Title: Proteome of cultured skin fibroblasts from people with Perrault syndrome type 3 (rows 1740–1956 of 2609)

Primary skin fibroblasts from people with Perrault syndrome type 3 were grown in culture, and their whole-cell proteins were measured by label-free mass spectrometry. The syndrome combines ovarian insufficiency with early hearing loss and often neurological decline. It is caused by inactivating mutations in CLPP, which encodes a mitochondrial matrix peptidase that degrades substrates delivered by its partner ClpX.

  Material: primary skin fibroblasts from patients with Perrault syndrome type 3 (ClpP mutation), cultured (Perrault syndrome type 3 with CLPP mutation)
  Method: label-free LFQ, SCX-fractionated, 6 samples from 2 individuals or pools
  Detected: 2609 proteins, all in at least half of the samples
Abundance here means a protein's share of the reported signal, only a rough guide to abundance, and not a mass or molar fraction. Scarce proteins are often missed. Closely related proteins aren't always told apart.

gene,accession,description,amount (ppm),seen_in
IRF2BP2,Q7Z5L9,Interferon regulatory factor 2-binding protein 2,49,6/6
STRN,O43815,Striatin,49,6/6
PPCS,Q9HAB8,Phosphopantothenate--cysteine ligase,49,5/6
TBC1D15,Q8TC07,TBC1 domain family member 15,49,6/6
KIF2A,O00139,Kinesin-like protein KIF2A,49,6/6
FYCO1,Q9BQS8,FYVE and coiled-coil domain-containing protein 1,49,6/6
RALGPS2,Q86X27,Ras-specific guanine nucleotide-releasing factor RalGPS2,49,6/6
VWA8,A3KMH1,von Willebrand factor A domain-containing protein 8,49,6/6
WFS1,O76024,Wolframin,49,6/6
OGFOD3,Q6PK18,2-oxoglutarate and iron-dependent oxygenase domain-containing protein 3,49,6/6
EMD,P50402,Emerin,49,6/6
FHIP2A,Q5W0V3,FHF complex subunit HOOK interacting protein 2A,48,5/6
ATP6AP2,O75787,Renin receptor,48,6/6
PI4KA,P42356,Phosphatidylinositol 4-kinase alpha,48,6/6
EIF2B3,Q9NR50,Translation initiation factor eIF2B subunit gamma,48,6/6
ARHGAP18,Q8N392,Rho GTPase-activating protein 18,48,6/6
COASY,Q13057,Bifunctional coenzyme A synthase,48,6/6
NMT2,O60551,Glycylpeptide N-tetradecanoyltransferase 2,48,5/6
OTUD4,Q01804,OTU domain-containing protein 4,48,6/6
LRRC40,Q9H9A6,Leucine-rich repeat-containing protein 40,48,6/6
EFL1,Q7Z2Z2,Elongation factor-like GTPase 1,48,6/6
TRIP13,Q15645,Pachytene checkpoint protein 2 homolog,48,6/6
PMPCA,Q10713,Mitochondrial-processing peptidase subunit alpha,48,6/6
FHOD1,Q9Y613,FH1/FH2 domain-containing protein 1,48,5/6
FAF1,Q9UNN5,FAS-associated factor 1,48,5/6
FCHO2,Q0JRZ9,F-BAR domain only protein 2,48,6/6
LSM14B,Q9BX40,Protein LSM14 homolog B,48,6/6
RHOG,P84095,Rho-related GTP-binding protein RhoG,48,6/6
PKD2,Q13563,Polycystin-2,47,6/6
LZIC,Q8WZA0,Protein LZIC,47,6/6
ACSF3,Q4G176,"Malonate--CoA ligase ACSF3, mitochondrial",47,5/6
CTIF,O43310,CBP80/20-dependent translation initiation factor,47,6/6
CD2AP,Q9Y5K6,CD2-associated protein,47,6/6
MTOR,P42345,Serine/threonine-protein kinase mTOR,47,6/6
IGFBP3,P17936,Insulin-like growth factor-binding protein 3,47,6/6
DHRS7B,Q6IAN0,Dehydrogenase/reductase SDR family member 7B,47,6/6
SSH3,Q8TE77,Protein phosphatase Slingshot homolog 3,47,6/6
DENND4C,Q5VZ89,DENN domain-containing protein 4C,47,6/6
SLAIN2,Q9P270,SLAIN motif-containing protein 2,47,6/6
ELP2,Q6IA86,Elongator complex protein 2,47,5/6
PYCR2,Q96C36,Pyrroline-5-carboxylate reductase 2,47,6/6
FAM234A,Q9H0X4,Protein FAM234A,47,6/6
PPFIA1,Q13136,Liprin-alpha-1,47,6/6
IDH3B,O43837,"Isocitrate dehydrogenase [NAD] subunit beta, mitochondrial",47,5/6
EXOC6B,Q9Y2D4,Exocyst complex component 6B,47,6/6
OSBPL11,Q9BXB4,Oxysterol-binding protein-related protein 11,47,5/6
CCDC9,Q9Y3X0,Coiled-coil domain-containing protein 9,47,6/6
SMC4,Q9NTJ3,Structural maintenance of chromosomes protein 4,47,6/6
TOMM34,Q15785,Mitochondrial import receptor subunit TOM34,47,6/6
ZC3H4,Q9UPT8,Zinc finger CCCH domain-containing protein 4,47,6/6
NF2,P35240,Merlin,47,6/6
PPP1R9B,Q96SB3,Neurabin-2,47,6/6
LIN7C/LIN7A,Q9NUP9,Protein lin-7 homolog C,47,6/6
MXRA8,Q9BRK3,Matrix remodeling-associated protein 8,46,6/6
NUP54,Q7Z3B4,Nucleoporin p54,46,6/6
MTPAP,Q9NVV4,"Poly(A) RNA polymerase, mitochondrial",46,6/6
ZMPSTE24,O75844,CAAX prenyl protease 1 homolog,46,6/6
SH2D4A,Q9H788,SH2 domain-containing protein 4A,46,6/6
FLOT2,Q14254,Flotillin-2,46,6/6
DDX46,Q7L014,Probable ATP-dependent RNA helicase DDX46,46,6/6
BICC1,Q9H694,Protein bicaudal C homolog 1,46,6/6
ABCF2,Q9UG63,ATP-binding cassette sub-family F member 2,46,6/6
WASHC2A,Q641Q2,WASH complex subunit 2A,46,6/6
CCS,O14618,Copper chaperone for superoxide dismutase,46,6/6
TNPO2,O14787,Transportin-2,46,5/6
UBE3C,Q15386,Ubiquitin-protein ligase E3C,46,6/6
HMGN1,P05114,Non-histone chromosomal protein HMG-14,46,6/6
THUMPD3,Q9BV44,tRNA (guanine(6)-N(2))-methyltransferase THUMP3,46,6/6
MTCH2,Q9Y6C9,Mitochondrial carrier homolog 2,46,6/6
EXOC7,Q9UPT5,Exocyst complex component 7,46,6/6
VPS50,Q96JG6,Syndetin,46,6/6
VAPB,O95292,Vesicle-associated membrane protein-associated protein B/C,45,6/6
WASHC4,Q2M389,WASH complex subunit 4,45,6/6
VIPAS39,Q9H9C1,Spermatogenesis-defective protein 39 homolog,45,6/6
NEDD1,Q8NHV4,Protein NEDD1,45,6/6
MPDZ,O75970,Multiple PDZ domain protein,45,6/6
PAM,P19021,Peptidyl-glycine alpha-amidating monooxygenase,45,6/6
PAXX,Q9BUH6,Protein PAXX,45,6/6
DHRS1,Q96LJ7,Dehydrogenase/reductase SDR family member 1,45,6/6
PML,P29590,Protein PML,45,6/6
GAS6,Q14393,Growth arrest-specific protein 6,45,6/6
IRAK4,Q9NWZ3,Interleukin-1 receptor-associated kinase 4,45,5/6
HECTD3,Q5T447,E3 ubiquitin-protein ligase HECTD3,45,6/6
WDR26,Q9H7D7,WD repeat-containing protein 26,45,6/6
AK5,Q9Y6K8,Adenylate kinase isoenzyme 5,45,6/6
NOMO1,Q15155,BOS complex subunit NOMO1,45,6/6
NUFIP2,Q7Z417,FMR1-interacting protein NUFIP2,45,6/6
RAB8A,P61006,Ras-related protein Rab-8A,45,6/6
RETREG2,Q8NC44,Reticulophagy regulator 2,45,4/6
NAPRT,Q6XQN6,Nicotinate phosphoribosyltransferase,45,6/6
KPNA1,P52294,Importin subunit alpha-5,44,6/6
SRRM2,Q9UQ35,Serine/arginine repetitive matrix protein 2,44,6/6
OSBPL5,Q9H0X9,Oxysterol-binding protein-related protein 5,44,6/6
TTC28,Q96AY4,Tetratricopeptide repeat protein 28,44,6/6
ATP13A1,Q9HD20,Endoplasmic reticulum transmembrane helix translocase,44,6/6
OGT,O15294,UDP-N-acetylglucosamine--peptide N-acetylglucosaminyltransferase 110 kDa subunit,44,6/6
PRCC,Q92733,Proline-rich protein PRCC,44,6/6
SH3BP4,Q9P0V3,SH3 domain-binding protein 4,44,6/6
LPIN1,Q14693,Phosphatidate phosphatase LPIN1,44,6/6
ETFDH,Q16134,"Electron transfer flavoprotein-ubiquinone oxidoreductase, mitochondrial",44,6/6
UEVLD,Q8IX04,Ubiquitin-conjugating enzyme E2 variant 3,44,5/6
LRSAM1,Q6UWE0,E3 ubiquitin-protein ligase LRSAM1,44,6/6
FDPS,P14324,Farnesyl pyrophosphate synthase,44,5/6
ARHGEF12,Q9NZN5,Rho guanine nucleotide exchange factor 12,44,6/6
KIRREL1,Q96J84,Kin of IRRE-like protein 1,44,6/6
LMCD1,Q9NZU5,LIM and cysteine-rich domains protein 1,44,4/6
LAMB1,P07942,Laminin subunit beta-1,44,6/6
GTPBP1,O00178,GTP-binding protein 1,44,6/6
NFKB2,Q00653,Nuclear factor NF-kappa-B p100 subunit,44,6/6
SNX16,P57768,Sorting nexin-16,44,6/6
CCDC22,O60826,Coiled-coil domain-containing protein 22,44,6/6
CAVIN2,O95810,Caveolae-associated protein 2,43,6/6
VPS52,Q8N1B4,Vacuolar protein sorting-associated protein 52 homolog,43,5/6
PRKCA,P17252,Protein kinase C alpha type,43,5/6
RTF1,Q92541,RNA polymerase-associated protein RTF1 homolog,43,6/6
STRIP1,Q5VSL9,Striatin-interacting protein 1,43,6/6
PSMB10,P40306,Proteasome subunit beta type-10,43,6/6
UCHL3,P15374,Ubiquitin carboxyl-terminal hydrolase isozyme L3,43,6/6
EMC3,Q9P0I2,ER membrane protein complex subunit 3,43,6/6
SIRT2,Q8IXJ6,NAD-dependent protein deacetylase sirtuin-2,43,6/6
STXBP3,O00186,Syntaxin-binding protein 3,43,6/6
TMF1,P82094,TATA element modulatory factor,42,6/6
COPS8,Q99627,COP9 signalosome complex subunit 8,42,6/6
FKBP8,Q14318,Peptidyl-prolyl cis-trans isomerase FKBP8,42,5/6
LRBA,P50851,Lipopolysaccharide-responsive and beige-like anchor protein,42,6/6
RICTOR,Q6R327,Rapamycin-insensitive companion of mTOR,42,5/6
EIPR1,Q53HC9,EARP and GARP complex-interacting protein 1,42,5/6
STK4,Q13043,Serine/threonine-protein kinase 4,42,6/6
STK10,O94804,Serine/threonine-protein kinase 10,42,6/6
TCEA1,P23193,Transcription elongation factor A protein 1,42,5/6
TRNT1,Q96Q11,"CCA tRNA nucleotidyltransferase 1, mitochondrial",42,6/6
ATP6V0A1,Q93050,V-type proton ATPase 116 kDa subunit a 1,42,6/6
DNAJC8,O75937,DnaJ homolog subfamily C member 8,42,6/6
GTF2F2,P13984,General transcription factor IIF subunit 2,42,5/6
USP7,Q93009,Ubiquitin carboxyl-terminal hydrolase 7,42,6/6
SMC3,Q9UQE7,Structural maintenance of chromosomes protein 3,42,6/6
SGTA,O43765,Small glutamine-rich tetratricopeptide repeat-containing protein alpha,42,4/6
CLASP2,O75122,CLIP-associating protein 2,42,6/6
EEFSEC,P57772,Selenocysteine-specific elongation factor,42,6/6
ARMT1,Q9H993,Damage-control phosphatase ARMT1,42,6/6
TRIM3,O75382,Tripartite motif-containing protein 3,42,6/6
VPS35L,Q7Z3J2,VPS35 endosomal protein-sorting factor-like,42,6/6
COL7A1,Q02388,Collagen alpha-1(VII) chain,42,4/6
TM9SF1,O15321,Transmembrane 9 superfamily member 1,41,5/6
RETSAT,Q6NUM9,"All-trans-retinol 13,14-reductase",41,6/6
TAOK3,Q9H2K8,Serine/threonine-protein kinase TAO3,41,6/6
NEDD4,P46934,E3 ubiquitin-protein ligase NEDD4,41,6/6
FKBP2,P26885,Peptidyl-prolyl cis-trans isomerase FKBP2,41,4/6
FAM98A,Q8NCA5,Protein FAM98A,41,6/6
MCM6,Q14566,DNA replication licensing factor MCM6,41,6/6
LUC7L3,O95232,Luc7-like protein 3,41,6/6
DUT,P33316,"Deoxyuridine 5'-triphosphate nucleotidohydrolase, mitochondrial",41,6/6
PIGS,Q96S52,GPI-anchor transamidase component PIGS,41,6/6
UMPS,P11172,Uridine 5'-monophosphate synthase,41,6/6
IFI35,P80217,Interferon-induced 35 kDa protein,41,5/6
N4BP1,O75113,NEDD4-binding protein 1,41,6/6
TRIM22,Q8IYM9,E3 ubiquitin-protein ligase TRIM22,41,5/6
NUP93,Q8N1F7,Nuclear pore complex protein Nup93,41,6/6
OXR1,Q8N573,Oxidation resistance protein 1,41,6/6
DIAPH1,O60610,Protein diaphanous homolog 1,41,6/6
TRUB1,Q8WWH5,Pseudouridylate synthase TRUB1,40,6/6
NADK2,Q4G0N4,"NAD kinase 2, mitochondrial",40,5/6
ARHGEF17,Q96PE2,Rho guanine nucleotide exchange factor 17,40,6/6
SCAMP3,O14828,Secretory carrier-associated membrane protein 3,40,6/6
PPP2R5E,Q16537,Serine/threonine-protein phosphatase 2A 56 kDa regulatory subunit epsilon isoform,40,6/6
TBC1D8B,Q0IIM8,TBC1 domain family member 8B,40,6/6
DYNLRB1/DYNLRB2,Q9NP97,Dynein light chain roadblock-type 1,40,5/6
ARPC5L,Q9BPX5,Actin-related protein 2/3 complex subunit 5-like protein,40,4/6
HSPA14,Q0VDF9,Heat shock 70 kDa protein 14,40,6/6
PKN1,Q16512,Serine/threonine-protein kinase N1,40,6/6
UCHL5,Q9Y5K5,Ubiquitin carboxyl-terminal hydrolase isozyme L5,40,5/6
EIF2B2,P49770,Translation initiation factor eIF2B subunit beta,40,6/6
MCCC1,Q96RQ3,"Methylcrotonoyl-CoA carboxylase subunit alpha, mitochondrial",40,6/6
RIN1,Q13671,Ras and Rab interactor 1,40,5/6
CDH13,P55290,Cadherin-13,40,6/6
TXLNA,P40222,Alpha-taxilin,40,6/6
MFN2,O95140,Mitofusin-2,40,6/6
NDUFV2,P19404,"NADH dehydrogenase [ubiquinone] flavoprotein 2, mitochondrial",40,6/6
MRPL1,Q9BYD6,Large ribosomal subunit protein uL1m,39,5/6
RBBP7,Q16576,Histone-binding protein RBBP7,39,6/6
TRIM21,P19474,E3 ubiquitin-protein ligase TRIM21,39,6/6
LUM,P51884,Lumican,39,6/6
ALDH6A1,Q02252,"Methylmalonate-semialdehyde/malonate-semialdehyde dehydrogenase [acylating], mitochondrial",39,6/6
MTR,Q99707,Methionine synthase,39,6/6
OCRL,Q01968,Inositol polyphosphate 5-phosphatase OCRL,39,6/6
MINK1,Q8N4C8,Misshapen-like kinase 1,39,5/6
SAMD4B,Q5PRF9,Protein Smaug homolog 2,39,6/6
MRPL37,Q9BZE1,Large ribosomal subunit protein mL37,39,5/6
B4GALT1,P15291,"Beta-1,4-galactosyltransferase 1",39,6/6
EXOC1,Q9NV70,Exocyst complex component 1,39,6/6
OXCT1,P55809,"Succinyl-CoA:3-ketoacid coenzyme A transferase 1, mitochondrial",39,6/6
NPM3,O75607,Nucleoplasmin-3,39,6/6
NONO,Q15233,Non-POU domain-containing octamer-binding protein,39,4/6
HSD3B7,Q9H2F3,3 beta-hydroxysteroid dehydrogenase type 7,39,5/6
CHP1,Q99653,Calcineurin B homologous protein 1,39,6/6
CCDC88A,Q3V6T2,Girdin,39,6/6
PREB,Q9HCU5,Guanine nucleotide-exchange factor SEC12,39,6/6
IBA57,Q5T440,"Iron-sulfur cluster assembly factor IBA57, mitochondrial",39,6/6
PTPN13,Q12923,Tyrosine-protein phosphatase non-receptor type 13,39,6/6
ANKRD17,O75179,Ankyrin repeat domain-containing protein 17,39,6/6
MYCBP2,O75592,E3 ubiquitin-protein ligase MYCBP2,38,6/6
PPIL4,Q8WUA2,Peptidyl-prolyl cis-trans isomerase-like 4,38,6/6
RAB12,Q6IQ22,Ras-related protein Rab-12,38,4/6
EIF2D,P41214,Eukaryotic translation initiation factor 2D,38,6/6
CAB39,Q9Y376,Calcium-binding protein 39,38,4/6
ADA,P00813,Adenosine deaminase,38,6/6
AP3S1,Q92572,AP-3 complex subunit sigma-1,38,4/6
FMN2,Q9NZ56,Formin-2,38,6/6
OCC1,Q8TAD7,Overexpressed in colon carcinoma 1 protein,38,6/6
ACAP2,Q15057,"Arf-GAP with coiled-coil, ANK repeat and PH domain-containing protein 2",38,6/6
LAMTOR2,Q9Y2Q5,Ragulator complex protein LAMTOR2,38,4/6
COPG2,Q9UBF2,Coatomer subunit gamma-2,38,4/6
CDKN2AIP,Q9NXV6,CDKN2A-interacting protein,38,6/6
AAMP,Q13685,Angio-associated migratory cell protein,38,6/6
MVB12A,Q96EY5,Multivesicular body subunit 12A,38,5/6
MTMR6,Q9Y217,"Phosphatidylinositol-3,5-bisphosphate 3-phosphatase MTMR6",38,5/6
GALNT2,Q10471,Polypeptide N-acetylgalactosaminyltransferase 2,38,6/6